## CISD2 (CDGSH iron-sulfur domain-containing protein 2), Homo sapiens (entries 1 to 236 of 944)

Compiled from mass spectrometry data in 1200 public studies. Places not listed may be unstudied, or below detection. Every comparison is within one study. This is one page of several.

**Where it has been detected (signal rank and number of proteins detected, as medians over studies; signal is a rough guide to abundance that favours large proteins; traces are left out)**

- blood | rank 270 of 3400 (1 study)
- femoral artery | rank 290 of 3600 (1 study)
- rectal cancer | rank 330 of 4000 (1 study)
- MAST109 cells | rank 500 of 8700 (1 study)
- exocrine pancreas | rank 440 of 5800 (2 studies)
- HEL cells | rank 440 of 5500 (1 study)
- Mast97 cells | rank 570 of 8700 (1 study)
- KCNR cells | rank 590 of 8700 (1 study)
- iPSC-derived cardioids | rank 460 of 4600 (1 study)
- glioma stem cells | rank 570 of 7000 (3 studies, 460 to 1600)
- H441 cells | rank 620 of 7600 (3 studies, 590 to 710)
- MKN45 cells | rank 370 of 2400 (1 study)
- macrophages | rank 470 of 3600 (2 studies, 270 to 680)
- hepatic progenitor cells | rank 460 of 3400 (1 study)
- iPSC-derived midbrain progenitor cells | rank 650 of 6700 (1 study)
- CD4+ CAR-T cells | rank 600 of 5100 (1 study)
- leukemic stem/progenitor cells | rank 740 of 7800 (1 study)
- vertebra | rank 640 of 5700 (1 study)
- jejunal enteroids | rank 700 of 6700 (1 study)
- iPSC-derived midbrain dopaminergic neurons | rank 710 of 6800 (2 studies, 320 to 1100)
- HEK293A cells | rank 580 of 4400 (1 study)
- microglia | rank 740 of 7200 (1 study)
- bile duct | rank 610 of 4600 (1 study)
- 2-cell embryo | rank 740 of 6100 (1 study)
- OV231 cells | rank 810 of 7200 (1 study)
- occipital artery | rank 620 of 4200 (1 study)
- jejunal enterocytes | rank 780 of 6200 (1 study)
- LNCaP AI cells | rank 840 of 6700 (1 study)
- iPSC-derived dopaminergic neurons | rank 960 of 8800 (1 study)
- neural stem cells | rank 940 of 8400 (2 studies, 920 to 960)
- patient-derived tumoroids | rank 840 of 6600 (1 study)
- pancreatic islets | rank 710 of 4700 (3 studies, 440 to 1000)
- infected red blood cells (Plasmodium falciparum with Homo sapiens) | rank 450 of 1900 (1 study)
- jejunal mucosa | rank 830 of 6400 (1 study)
- germinal vesicle oocytes | rank 810 of 6000 (1 study)
- Purkinje cells | rank 620 of 3400 (1 study)
- cardiac microtissue | rank 610 of 3300 (1 study)
- intestine | rank 490 of 2200 (1 study)
- liver metastasis | rank 900 of 7000 (1 study)
- HMy2.C1R cells | rank 940 of 7700 (1 study)
- temporal artery | rank 710 of 4200 (1 study)
- hepatocyte-like cells | rank 640 of 3300 (1 study)
- pancreatic ductal adenocarcinoma xenograft (Homo sapiens with Mus musculus) | rank 590 of 2800 (1 study)
- mobilized peripheral blood CD34+ cells | rank 1000 of 8300 (1 study)
- A2780 cells | rank 960 of 7300 (3 studies, 310 to 3600)
- LS1034 cells | rank 1000 of 7900 (1 study)
- bone marrow plasma cells | rank 820 of 4900 (2 studies, 640 to 1000)
- pelvis | rank 880 of 5400 (1 study)
- prostate tumor orthograft (Homo sapiens with Mus musculus) | rank 650 of 3000 (1 study)
- SET-2 cells | rank 930 of 5900 (1 study)
- CD8+ CAR-T cells | rank 970 of 6400 (1 study)
- hepatocytes | rank 730 of 3500 (7 studies, 580 to 1100)
- cerebral organoids | rank 960 of 6100 (6 studies, 640 to 1900)
- LNCaP cells | rank 950 of 6000 (7 studies, 720 to 2100)
- CD4+ T cells | rank 1100 of 7700 (3 studies, 660 to 2100)
- Merkel cell carcinoma xenograft tumor (Homo sapiens with Mus musculus) | rank 1300 of 11000 (1 study)
- stem cell-derived islets | rank 850 of 4700 (1 study)
- JHOC-5 cells | rank 1000 of 6900 (2 studies, 970 to 1100)
- gastric cancer cell lines | rank 1100 of 7500 (1 study)
- colorectal cancer organoids | rank 1000 of 6200 (3 studies, 980 to 1700)
- pericytes (Homo sapiens with Human immunodeficiency virus 1 with Severe acute respiratory syndrome coronavirus 2) | rank 1000 of 6500 (1 study)
- primary hepatocytes | rank 900 of 4900 (3 studies, 870 to 970)
- blastocyst | rank 970 of 5800 (1 study)
- Calu-3 cells | rank 1100 of 7400 (2 studies, 830 to 1400)
- TT cells | rank 1200 of 8100 (1 study)
- prostate cancer cells | rank 1200 of 8400 (2 studies, 1100 to 1300)
- iPSC-derived cardiac cells | rank 1100 of 6800 (1 study)
- N/TERT-1 keratinocytes | rank 1100 of 6900 (1 study)
- cultured cancer cells | rank 1200 of 8300 (1 study)
- pericytes (Homo sapiens with Severe acute respiratory syndrome coronavirus 2) | rank 1100 of 6500 (1 study)
- NCI-H23 cells | rank 980 of 5400 (2 studies, 740 to 1200)
- KM12C cells | rank 1100 of 6800 (1 study)
- bone marrow | rank 840 of 3800 (2 studies, 680 to 1000)
- SK-N-BE(2) cells | rank 1100 of 6600 (2 studies, 1000 to 1200)
- MEG-01 cells | rank 1200 of 7300 (2 studies, 600 to 1700)
- 1321N1 cells | rank 1400 of 11000 (1 study)
- kidney organoids | rank 850 of 3800 (2 studies, 590 to 1100)
- H460 cells | rank 950 of 4800 (2 studies, 590 to 1300)
- intestinal organoid monolayers (Homo sapiens with microbial community) | rank 1100 of 6300 (1 study)
- HFE145 cells | rank 680 of 2400 (1 study)
- HEL92.1.7 cells | rank 1100 of 5800 (1 study)
- NUGC-4 cells | rank 680 of 2300 (1 study)
- iPSC-derived neurons | rank 1200 of 6800 (6 studies, 760 to 1600)
- platelets | rank 820 of 3300 (6 studies, 600 to 940)
- DKFZ-BT66 cells | rank 1100 of 5700 (1 study)
- prostate cancer organoids | rank 1200 of 7100 (1 study)
- Huh7 xenograft tumor (Homo sapiens with Mus musculus) | rank 970 of 4400 (1 study)
- diffuse intrinsic pontine glioma cells | rank 750 of 2600 (1 study)
- retina | rank 950 of 4100 (2 studies, 760 to 1100)
- DU145 cells | rank 1200 of 6200 (2 studies, 910 to 1400)
- HFF-1 cells (Homo sapiens with Human betaherpesvirus 5) | rank 1100 of 5100 (1 study)
- H1944 cells | rank 780 of 2700 (1 study)
- stratum corneum | rank 900 of 3500 (1 study)
- pancreatic tumor | rank 1300 of 7600 (3 studies, 1300 to 2100)
- OMM2.5 cells | rank 880 of 3400 (1 study)
- SaOS-2 cells | rank 1300 of 7000 (1 study)
- IMR-90 cells | rank 1300 of 7500 (1 study)
- liver spheroids | rank 940 of 3700 (2 studies, 680 to 1200)
- SK-N-BE(2) cells (Homo sapiens with Human alphaherpesvirus 3) | rank 1200 of 5600 (1 study)
- HEK293 Flp-In cells | rank 1400 of 8400 (1 study)
- lentoid bodies | rank 1500 of 8700 (1 study)
- induced neurons | rank 1200 of 5900 (5 studies, 880 to 3300)
- UMRC-2 cells | rank 770 of 2400 (1 study)
- K562 cells | rank 1200 of 6100 (21 studies, middle half 930 to 1800)
- EBC-1 cells | rank 1100 of 5000 (2 studies, 960 to 1300)
- HCC1937 cells | rank 1000 of 4100 (1 study)
- colon organoids | rank 1400 of 7500 (1 study)
- retinal pigment epithelium | rank 1300 of 7100 (1 study)
- pancreatic tumor epithelium | rank 890 of 3200 (1 study)
- cancer cell lines | rank 1300 of 6900 (2 studies, 1300 to 1400)
- SH-SY5Y cells | rank 1400 of 7500 (13 studies, middle half 1200 to 1900)
- proximal tubular epithelial cells | rank 1300 of 6400 (1 study)
- HL-60 cells | rank 1200 of 5400 (5 studies, 800 to 1800)
- BEAS-2B cells | rank 1200 of 5100 (2 studies, 700 to 1600)
- A549 cells (Homo sapiens with Influenza A virus) | rank 1400 of 7100 (4 studies, 1100 to 2100)
- Huh7 cells (Homo sapiens with SARS coronavirus) | rank 1300 of 6500 (1 study)
- OVCAR-3 cells | rank 1500 of 8700 (2 studies, 1400 to 1700)
- synovial membrane | rank 1400 of 7000 (1 study)
- WM239A cells | rank 1400 of 7200 (1 study)
- induced pluripotent stem cells | rank 1400 of 7300 (17 studies, middle half 1100 to 1800)
- gingival epithelial cells | rank 560 of 1100 (1 study)
- T-REx-293 cells | rank 1400 of 7100 (2 studies)
- telencephalic organoids | rank 1300 of 5900 (1 study)
- enteroids | rank 1300 of 6300 (1 study)
- KM12SM cells | rank 1400 of 6700 (1 study)
- colorectal adenoma | rank 1200 of 5200 (2 studies, 1100 to 1400)
- KMS-34 cells | rank 1200 of 4700 (1 study)
- articular chondrocytes | rank 1400 of 7200 (1 study)
- mature monocyte-derived dendritic cells (Homo sapiens with human herpesvirus 2) | rank 1000 of 3800 (1 study)
- RD cells | rank 1500 of 7700 (2 studies, 1200 to 1700)
- NCI-H929 cells | rank 1600 of 8500 (1 study)
- mature monocyte-derived dendritic cells | rank 1000 of 3800 (1 study)
- NCI-H660 cells | rank 1700 of 9500 (1 study)
- liver | rank 1200 of 4700 (20 studies, middle half 930 to 1500)
- RPMI-8226 cells | rank 1400 of 6200 (2 studies, 1100 to 1600)
- oocytes | rank 750 of 1900 (1 study)
- SUIT-2.028 cells | rank 720 of 1700 (1 study)
- thoracic aorta | rank 1400 of 6800 (1 study)
- iPSC-derived endothelial cells | rank 1400 of 6700 (1 study)
- CD34+ hematopoietic stem/progenitor cells | rank 1500 of 7000 (1 study)
- BT-474 cells | rank 1500 of 7700 (2 studies, 1500 to 1600)
- glioblastoma cells | rank 1200 of 5000 (6 studies, 730 to 2800)
- HCT-15 cells | rank 1300 of 5900 (2 studies, 760 to 1900)
- HEK293 cells | rank 1400 of 6100 (43 studies, middle half 990 to 1700)
- hepatocyte spheroids | rank 990 of 3200 (3 studies, 880 to 1200)
- OMM2.3 cells | rank 1000 of 3300 (1 study)
- CaOV3 cells | rank 1200 of 5000 (1 study)
- U-87 MG cells | rank 1300 of 5200 (4 studies, 1000 to 1600)
- BE(2)-C cells | rank 1300 of 5400 (2 studies, 1000 to 1600)
- RKO cells | rank 1400 of 5900 (7 studies, 320 to 3100)
- SK-MEL-2 cells | rank 1400 of 6600 (1 study)
- AC16 cells | rank 1400 of 6500 (2 studies, 1200 to 1700)
- A375R cells | rank 1300 of 5600 (1 study)
- A549 cells | rank 1400 of 6300 (27 studies, middle half 1100 to 2100)
- hepatic stellate cells | rank 1400 of 6400 (1 study)
- T-ALL cells | rank 1600 of 7500 (1 study)
- BLM cells | rank 1600 of 7700 (1 study)
- 451Lu cells | rank 1100 of 4000 (1 study)
- iPSC-derived microglia | rank 1300 of 4800 (4 studies, 670 to 3200)
- KG-1a cells | rank 1400 of 6000 (1 study)
- blood platelets | rank 930 of 2600 (4 studies, 760 to 1800)
- 293T cells | rank 1300 of 5400 (2 studies, 1000 to 1700)
- OVSAHO cells | rank 1300 of 5000 (1 study)
- HMC3 cells | rank 1700 of 8100 (2 studies, 1400 to 1900)
- UT-7 cells | rank 1400 of 5900 (1 study)
- SF188 cells | rank 970 of 2800 (1 study)
- ME-1 cells | rank 1400 of 5800 (1 study)
- teratoma | rank 1100 of 3400 (1 study)
- HT-29 cells | rank 1600 of 7500 (5 studies, 730 to 3600)
- pancreas | rank 1300 of 4500 (5 studies, 650 to 1700)
- HEK293T cells | rank 1400 of 5400 (43 studies, middle half 1000 to 1900)
- NB4 cells | rank 1300 of 4900 (2 studies)
- heart | rank 1200 of 4200 (3 studies)
- H4 neuroglioma cells | rank 1100 of 3500 (1 study)
- NB1 cells | rank 1700 of 8300 (2 studies, 1400 to 2100)
- monocyte-derived mature dendritic cells | rank 1200 of 3900 (1 study)
- SK-MEL-28 cells | rank 1600 of 7000 (2 studies, 970 to 2200)
- neural progenitor cells | rank 1600 of 7300 (3 studies, 680 to 2100)
- MCF-7 cells | rank 1300 of 4800 (26 studies, middle half 1100 to 1700)
- skull | rank 1200 of 4200 (2 studies, 950 to 1500)
- AMO-1 cells | rank 1200 of 3900 (2 studies, 750 to 1600)
- CuFi-5 cells | rank 1200 of 3700 (1 study)
- Huh7 cells | rank 1600 of 7400 (9 studies, middle half 1500 to 1900)
- pericytes | rank 1500 of 6500 (1 study)
- differentiated neural progenitor cells | rank 1500 of 5900 (1 study)
- fibroblasts | rank 1400 of 5700 (6 studies, 800 to 4700)
- granulosa cells | rank 1200 of 4000 (4 studies, 730 to 1900)
- placenta barrier model | rank 1600 of 7000 (1 study)
- 22Rv1 cells | rank 1400 of 5100 (9 studies, middle half 910 to 1800)
- HUVEC | rank 1500 of 6500 (5 studies, 1400 to 2100)
- liver sinusoidal endothelial cells | rank 1600 of 6800 (1 study)
- ChiPS4 cells | rank 1200 of 3900 (1 study)
- SU.86.86 cells | rank 1700 of 7900 (1 study)
- iPSC-derived cardiomyocytes | rank 1500 of 6000 (5 studies, 700 to 1700)
- HepG2 cells | rank 1500 of 6200 (19 studies, middle half 1100 to 1900)
- C3A cells | rank 1100 of 3400 (1 study)
- monocyte-derived macrophages | rank 1500 of 5700 (7 studies, 700 to 2200)
- PEO1 cells | rank 1500 of 6300 (1 study)
- mature monocyte-derived dendritic cells (Homo sapiens with human herpesvirus 1) | rank 1200 of 3800 (1 study)
- AGS cells | rank 1400 of 5300 (3 studies, 790 to 1700)
- monocyte-derived mature dendritic cells (Homo sapiens with Human alphaherpesvirus 2) | rank 1200 of 3900 (1 study)
- PLB-985 cells | rank 1500 of 5900 (1 study)
- 293T cells (Homo sapiens with Severe acute respiratory syndrome coronavirus 2) | rank 1700 of 7600 (1 study)
- LPS141 cells | rank 1600 of 6600 (1 study)
- MM.1S cells | rank 1500 of 5600 (8 studies, middle half 1400 to 1700)
- PNT1A cells | rank 1400 of 5300 (1 study)
- BT-549 cells | rank 1600 of 7000 (3 studies, 1600 to 3500)
- cholangiocytes | rank 1700 of 7500 (1 study)
- SK-MEL-147 cells | rank 1800 of 8000 (1 study)
- DAOY cells | rank 1500 of 5900 (2 studies, 1200 to 1900)
- substantia nigra | rank 1400 of 4800 (3 studies, 1100 to 2000)
- PSN1 cells | rank 1900 of 8900 (1 study)
- MKL-1 cells (Homo sapiens with Merkel cell polyomavirus) | rank 1200 of 3900 (1 study)
- HEK293T cells (Homo sapiens with Severe acute respiratory syndrome coronavirus 2) | rank 1400 of 5200 (1 study)
- skin tumor | rank 1600 of 6500 (1 study)
- stem cell-derived cardiomyocyte aggregates | rank 1300 of 4000 (1 study)
- esophagus | rank 1500 of 5900 (2 studies, 870 to 2200)
- endothelial colony forming cells | rank 1800 of 8300 (1 study)
- bladder cancer cell lines | rank 1400 of 4900 (1 study)
- brain endothelial cells | rank 1900 of 8500 (1 study)
- Mono-Mac-6 cells | rank 1600 of 6000 (1 study)
- meninges | rank 1100 of 3100 (1 study)
- BeWo b30 cells | rank 1300 of 4000 (1 study)
- MV4-11 cells | rank 1600 of 6300 (6 studies, 1300 to 3100)
- Panc-1 cells | rank 1600 of 6600 (5 studies, 1100 to 2200)
- peripheral blood leukemia cells | rank 1500 of 5600 (3 studies, 880 to 1800)
- ML-2 cells | rank 1600 of 5800 (1 study)
- HD-MB03 cells | rank 1400 of 4300 (2 studies, 1300 to 1400)
- liver microtissues | rank 750 of 1300 (1 study)
- SeAx cells | rank 1200 of 3500 (1 study)
- SK-HEP-1 cells | rank 1200 of 3600 (1 study)
- Ishikawa cells | rank 1500 of 5400 (2 studies, 1400 to 1700)
- monocyte-derived mature dendritic cells (Homo sapiens with Human alphaherpesvirus 1) | rank 1300 of 3900 (1 study)
- meningioma | rank 960 of 2100 (1 study)
- CD34+ bone marrow cells | rank 1300 of 4100 (1 study)
- RH36 cells | rank 1400 of 4300 (1 study)